**Guanine nucleotide-binding protein G(I)/G(S)/G(T) subunit beta-2 (Gnb2) in Mus musculus [P62880] (entries 1 to 250 of 501)**

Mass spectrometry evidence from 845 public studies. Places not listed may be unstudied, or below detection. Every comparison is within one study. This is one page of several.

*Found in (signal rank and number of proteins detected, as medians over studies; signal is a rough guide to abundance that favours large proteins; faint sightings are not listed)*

hippocampal graft (Homo sapiens with Mus musculus) — no. 78 of 7600 (1 study)
bone marrow inflammatory monocytes — no. 84 of 6700 (1 study)
superior mesenteric artery — no. 58 of 2400 (1 study)
MIN6 cells — no. 110 of 8300 (1 study)
hepatoma cells — no. 110 of 8600 (1 study)
cortico-hippocampal neurons — no. 78 of 3800 (1 study)
thoracic aorta — no. 110 of 7900 (1 study)
glomerular endothelial cells — no. 84 of 4000 (1 study)
medial prefrontal cortex — no. 66 of 2400 (1 study)
liver-recruited macrophages — no. 94 of 4600 (1 study)
gonadal white adipocytes — no. 120 of 7600 (1 study)
nucleus pulposus — no. 94 of 4300 (1 study)
motor cortex — no. 67 of 2100 (1 study)
striatum — no. 100 of 4600 (10 studies, middle half 75 to 140)
caudate putamen — no. 59 of 1500 (1 study)
primary neurons — no. 110 of 5000 (2 studies, 82 to 140)
brainstem — no. 110 of 5000 (2 studies, 52 to 170)
liver endothelial cells — no. 110 of 4100 (1 study)
hypothalamus — no. 110 of 3900 (9 studies, middle half 57 to 200)
intestinal epithelial cells — no. 150 of 7300 (1 study)
nucleus accumbens — no. 76 of 1700 (4 studies, 54 to 150)
subcutaneous adipose tissue — no. 150 of 6200 (2 studies, 71 to 220)
visceral adipose tissue — no. 150 of 6300 (2 studies, 87 to 220)
γδT17 cells — no. 150 of 6100 (1 study)
medial forebrain bundle — no. 74 of 1500 (1 study)
mesangial cells — no. 120 of 3500 (1 study)
ventral mesencephalon — no. 82 of 1500 (1 study)
hippocampal CA pyramidal cell layer — no. 130 of 3800 (1 study)
MutuDC cells — no. 180 of 6400 (1 study)
dentate gyrus granule cell layer — no. 140 of 3700 (1 study)
suprachiasmatic nucleus — no. 87 of 1500 (1 study)
Hoxb8-derived neutrophils — no. 160 of 3900 (1 study)
bone marrow-derived macrophages (Mus musculus with Mycobacterium avium) — no. 120 of 2100 (1 study)
tenocytes — no. 200 of 6200 (1 study)
adipose tissue — no. 210 of 6500 (1 study)
mIMCD-3 cells — no. 190 of 5100 (2 studies, 140 to 240)
thymus — no. 240 of 7800 (3 studies, 160 to 590)
microglia — no. 210 of 5600 (10 studies, middle half 120 to 400)
cortical GFP-negative cells — no. 190 of 4700 (1 study)
bEnd.3 cells — no. 200 of 5300 (2 studies, 180 to 230)
cortical neurons (Mus musculus with West Nile virus) — no. 200 of 4800 (1 study)
hippocampus — no. 180 of 4100 (46 studies, middle half 100 to 400)
corpus callosum — no. 220 of 5100 (2 studies, 200 to 230)
calvarial osteoblasts — no. 210 of 4800 (1 study)
bone marrow-derived dendritic cells — no. 170 of 3200 (1 study)
cortical neurons — no. 220 of 4900 (9 studies, middle half 140 to 520)
circle of Willis — no. 200 of 4000 (1 study)
cerebral cortex — no. 210 of 4500 (15 studies, middle half 130 to 540)
pancreatic islets — no. 240 of 5500 (7 studies, 160 to 1700)
glomerulus — no. 200 of 4100 (4 studies, 87 to 770)
orthotopic ovarian tumor — no. 98 of 930 (1 study)
dentate gyrus — no. 200 of 3800 (2 studies, 180 to 220)
brain — no. 230 of 4400 (45 studies, middle half 120 to 960)
lung — no. 250 of 5000 (19 studies, middle half 190 to 720)
right atrium — no. 260 of 5500 (2 studies, 170 to 350)
prefrontal cortex — no. 270 of 5600 (4 studies, 38 to 1200)
kidney tubules — no. 280 of 6100 (2 studies, 200 to 360)
stomach — no. 330 of 8000 (2 studies, 260 to 390)
Pfa1 embryonic fibroblasts — no. 160 of 1900 (1 study)
olfactory bulb — no. 220 of 3600 (3 studies, 160 to 550)
cecum — no. 240 of 4200 (1 study)
kidney medullary cells — no. 240 of 4200 (1 study)
iKras PDAC cells — no. 270 of 5100 (1 study)
pulmonary artery smooth muscle cells — no. 180 of 2200 (1 study)
J774A.1 cells — no. 210 of 3200 (2 studies, 140 to 290)
cerebellum — no. 230 of 3600 (11 studies, middle half 140 to 260)
3T3-L1 adipocytes — no. 210 of 3000 (1 study)
tendon — no. 190 of 2300 (3 studies, 140 to 520)
J774A.1 cells (Mus musculus with Mycobacterium smegmatis) — no. 81 of 430 (1 study)
left atrium — no. 290 of 5300 (2 studies, 180 to 400)
podocytes — no. 300 of 5500 (2 studies, 110 to 500)
macrophages — no. 310 of 5500 (2 studies, 220 to 390)
splenic red pulp macrophages — no. 330 of 6400 (1 study)
blood basophils — no. 260 of 3700 (1 study)
C2C12 cells — no. 360 of 7200 (1 study)
AML cells — no. 320 of 5600 (1 study)
BV-2 cells — no. 340 of 6000 (5 studies, 190 to 4000)
lung neutrophils — no. 280 of 4000 (2 studies, 140 to 430)
embryonic cerebral cortex — no. 350 of 6200 (2 studies, 170 to 540)
brain endothelial cells — no. 320 of 4900 (4 studies, 180 to 600)
kidney glomerulus — no. 430 of 8800 (1 study)
cortex — no. 260 of 3400 (4 studies, 62 to 1300)
hematopoietic progenitor cells — no. 400 of 6600 (1 study)
frontal cortex — no. 320 of 4200 (3 studies, 160 to 510)
cultured microglia — no. 420 of 7000 (1 study)
small cell lung cancer cells — no. 380 of 5700 (1 study)
reprogrammed hepatocytes — no. 310 of 3800 (1 study)
cerebral microvessels — no. 240 of 2300 (1 study)
brown adipose tissue — no. 310 of 3800 (12 studies, middle half 260 to 580)
bone marrow-derived macrophages — no. 300 of 3600 (13 studies, middle half 180 to 580)
IMG microglial cells — no. 460 of 7700 (2 studies, 370 to 550)
spinal cord stem cell cultures — no. 380 of 4900 (1 study)
C2C12 myotubes — no. 330 of 3800 (3 studies, 260 to 470)
Hepa 1-6 cells — no. 430 of 6100 (2 studies, 340 to 510)
blood myeloid cells — no. 430 of 6000 (1 study)
testis — no. 410 of 5500 (8 studies, middle half 300 to 890)
jejunum — no. 410 of 5400 (3 studies, 91 to 580)
spleen B cells — no. 430 of 5900 (2 studies, 400 to 460)
posterior presomitic mesoderm — no. 480 of 7400 (1 study)
Purkinje cells — no. 300 of 2600 (1 study)
astrocytes — no. 490 of 6800 (2 studies, 130 to 850)
anterior presomitic mesoderm — no. 520 of 7500 (1 study)
spinal cord — no. 340 of 3300 (5 studies, 100 to 910)
skin fibroblasts — no. 440 of 5400 (1 study)
spleen — no. 470 of 6100 (11 studies, middle half 300 to 780)
aortic arch — no. 250 of 1700 (3 studies, 160 to 1000)
cortical thymic epithelial cells — no. 330 of 2900 (1 study)
spleen T cells — no. 360 of 3300 (1 study)
gonadal white adipose tissue — no. 200 of 1000 (1 study)
colon — no. 370 of 3400 (11 studies, middle half 300 to 710)
somites — no. 550 of 7500 (1 study)
bone marrow monocytes — no. 410 of 4100 (1 study)
lung adenocarcinoma cells — no. 480 of 5500 (1 study)
preMegE bone marrow progenitors — no. 420 of 4200 (1 study)
bone marrow neutrophils — no. 410 of 4000 (3 studies, 150 to 460)
naive CD8+ T cells — no. 450 of 4700 (2 studies, 370 to 520)
peritoneal mast cells — no. 450 of 4700 (1 study)
aortic root — no. 330 of 2400 (1 study)
blood progenitor cells — no. 600 of 8300 (1 study)
dorsal root ganglion — no. 600 of 7900 (3 studies, 590 to 910)
neural retina — no. 540 of 6200 (2 studies, 18 to 1100)
kidney — no. 460 of 4600 (26 studies, middle half 250 to 810)
pancreatic cancer cells — no. 570 of 7100 (1 study)
CD8+ T cells — no. 530 of 6100 (14 studies, middle half 390 to 890)
T-cell blasts — no. 440 of 4100 (1 study)
embryonic fibroblasts — no. 500 of 5300 (26 studies, middle half 350 to 1000)
peritoneal macrophages — no. 570 of 6800 (1 study)
mast cells — no. 560 of 6600 (1 study)
synovial fluid — no. 310 of 2000 (1 study)
subcutaneous white adipose tissue — no. 590 of 6900 (2 studies, 410 to 770)
bone marrow — no. 360 of 2600 (4 studies, 150 to 890)
GT1-7 cells — no. 450 of 3700 (1 study)
lung fibroblasts — no. 620 of 7100 (1 study)
preCFU-E bone marrow progenitors — no. 500 of 4400 (1 study)
right ventricle — no. 520 of 4800 (4 studies, 230 to 960)
skin — no. 380 of 2600 (4 studies, 98 to 510)
RAW264.7 cells — no. 530 of 4900 (5 studies, 220 to 1300)
PMJ2-R cells — no. 150 of 370 (1 study)
muscle stem cells — no. 580 of 5900 (2 studies, 170 to 990)
aorta — no. 400 of 2800 (6 studies, 170 to 1200)
lung tumor — no. 570 of 5500 (1 study)
Hoxb8-derived macrophages — no. 550 of 5100 (2 studies, 320 to 770)
small intestine epithelium — no. 500 of 4200 (2 studies, 390 to 610)
spinal cord macrophages — no. 710 of 8400 (1 study)
cochlea — no. 280 of 1300 (1 study)
cardiac outflow tract — no. 630 of 6200 (1 study)
CD4+ T cells — no. 650 of 6600 (8 studies, middle half 490 to 800)
pericytes — no. 570 of 5000 (1 study)
carotid artery — no. 140 of 300 (1 study)
glomeruli — no. 800 of 9700 (1 study)
left ventricle — no. 550 of 4700 (6 studies, 240 to 890)
neural stem cells — no. 480 of 3600 (4 studies, 350 to 560)
spinal cord neural stem cells — no. 600 of 5400 (1 study)
hepatocellular carcinoma tumor — no. 270 of 1100 (1 study)
ovary — no. 680 of 6900 (2 studies, 260 to 1100)
submandibular gland — no. 510 of 3900 (1 study)
Hoxb8 progenitor cells — no. 570 of 4800 (1 study)
lymph node fibroblastic reticular cells — no. 440 of 2800 (1 study)
periodontal ligament — no. 190 of 500 (1 study)
Paneth cells (Mus musculus with Salmonella enterica) — no. 570 of 4600 (1 study)
Paneth cells — no. 570 of 4600 (1 study)
distal colon — no. 650 of 6000 (1 study)
immortalized macrophages — no. 500 of 3400 (2 studies, 440 to 560)
B cells — no. 660 of 6000 (3 studies, 480 to 950)
activated splenocytes — no. 620 of 5000 (1 study)
cytotoxic T cells — no. 710 of 6600 (5 studies, 160 to 730)
leukemia stem cells — no. 690 of 6100 (2 studies, 290 to 1100)
induced regulatory T cells — no. 540 of 3800 (1 study)
hepatocytes — no. 620 of 4900 (4 studies, 420 to 1200)
epididymal white adipose tissue — no. 610 of 4800 (5 studies, 280 to 1200)
ventral tegmental area — no. 510 of 3200 (1 study)
sciatic nerve — no. 600 of 4500 (5 studies, 63 to 1200)
cortical cultures (Mus musculus with Human alphaherpesvirus 1) — no. 580 of 4100 (1 study)
Y1 cells — no. 520 of 3400 (1 study)
monocytic MDSCs — no. 390 of 1900 (1 study)
pancreas — no. 640 of 4800 (4 studies, 340 to 1300)
sublingual gland — no. 580 of 3900 (1 study)
saliva — no. 490 of 2700 (1 study)
proximal colon — no. 720 of 5900 (1 study)
heart — no. 550 of 3400 (28 studies, middle half 430 to 920)
kidney (Mus musculus with Mouse kidney parvovirus) — no. 430 of 2100 (1 study)
fibroblasts — no. 760 of 6400 (2 studies, 370 to 1200)
MC3T3 cells — no. 210 of 480 (1 study)
preosteoclasts — no. 720 of 5600 (1 study)
intestine — no. 750 of 6000 (4 studies, 690 to 1000)
pancreatic cancer organoids — no. 700 of 5100 (1 study)
gastric epithelial cells — no. 640 of 4400 (1 study)
cortical cultures — no. 640 of 4200 (1 study)
alveolar type 2 cells — no. 600 of 3700 (1 study)
colon (Mus musculus with Citrobacter rodentium) — no. 670 of 4700 (1 study)
bone marrow stromal cells — no. 280 of 800 (1 study)
hippocampal neurons — no. 860 of 7300 (2 studies, 93 to 1600)
peritoneal exudate cells — no. 700 of 4700 (1 study)
primary myoblasts — no. 720 of 5000 (2 studies, 290 to 1200)
kidney cortex — no. 420 of 1700 (1 study)
reticulocytes — no. 460 of 2000 (1 study)
lymph node T cells — no. 870 of 7000 (1 study)
small intestine — no. 870 of 6900 (1 study)
neocortex — no. 760 of 5100 (1 study)
Ba/F3 cells — no. 760 of 4900 (3 studies, 440 to 1500)
skeletal muscle fibers — no. 480 of 1800 (1 study)
gastrocnemius muscle — no. 580 of 2700 (5 studies, 480 to 1100)
spermatocytes — no. 940 of 7000 (1 study)
osteoclasts — no. 660 of 3400 (1 study)
retina — no. 700 of 3800 (12 studies, middle half 400 to 1100)
cardiomyocytes — no. 480 of 1800 (3 studies, 430 to 2600)
bone marrow pro/pre-B cells — no. 750 of 4200 (1 study)
rectus femoris muscle — no. 600 of 2700 (1 study)
marginal zone B cells — no. 810 of 4900 (1 study)
AML12 cells — no. 740 of 4100 (3 studies, 510 to 2500)
splenic marginal zone B cells — no. 820 of 4900 (1 study)
cancer-associated fibroblasts — no. 870 of 5500 (1 study)
lineage-negative bone marrow cells — no. 750 of 4000 (1 study)
NCU10K cells — no. 710 of 3600 (1 study)
naive CD4+ T cells — no. 750 of 3800 (3 studies, 570 to 940)
T cells — no. 860 of 5100 (4 studies, 540 to 1200)
retinal progenitor cells — no. 840 of 4700 (1 study)
Pfa1 cells — no. 820 of 4100 (1 study)
tibialis anterior muscle — no. 580 of 2000 (3 studies, 460 to 1300)
RIL-175 cells — no. 580 of 1900 (1 study)
lacrimal gland — no. 510 of 1500 (1 study)
NIH-3T3 cells — no. 890 of 4400 (6 studies, 320 to 1800)
CLU177 cells — no. 870 of 4100 (1 study)
small mesenteric artery — no. 450 of 1100 (1 study)
muscle — no. 820 of 3500 (1 study)
heart left ventricle — no. 660 of 2200 (7 studies, 370 to 3500)
splenic CD4+ T cells — no. 580 of 1700 (1 study)
liver — no. 980 of 4800 (82 studies, middle half 740 to 1400)
intestinal crypts — no. 870 of 3800 (2 studies, 210 to 1500)
TtT/GF cells — no. 630 of 2000 (1 study)
bronchoalveolar lavage fluid — no. 620 of 1900 (2 studies, 620 to 630)
mixed forebrain culture — no. 840 of 3300 (1 study)
ileum — no. 580 of 1600 (3 studies, 450 to 730)
Th17 cells — no. 810 of 3100 (1 study)
LSK hematopoietic stem and progenitor cells — no. 580 of 1500 (1 study)
MII oocytes — no. 1100 of 5200 (2 studies, 670 to 1500)
immortalized bone marrow-derived macrophages — no. 950 of 3900 (4 studies, 410 to 1200)
seminal vesicle — no. 360 of 560 (1 study)
prostate — no. 870 of 3100 (2 studies, 660 to 1100)
sperm — no. 1000 of 4200 (3 studies, 690 to 1300)
cecal submucosal edema — no. 720 of 2100 (1 study)
intestinal organoids — no. 1100 of 4600 (3 studies, 610 to 2200)
quadriceps muscle — no. 1000 of 4200 (2 studies, 950 to 1100)
pre-B cells — no. 870 of 3000 (2 studies, 690 to 1000)
liver sinusoidal endothelial cells — no. 1300 of 6500 (1 study)
blastocyst — no. 1200 of 5100 (2 studies, 780 to 1500)
renal proximal tubule cells — no. 730 of 2000 (1 study)
blood plasma — no. 800 of 2400 (1 study)
triceps brachii muscle — no. 730 of 2000 (1 study)
MPC3 cells — no. 840 of 2500 (1 study)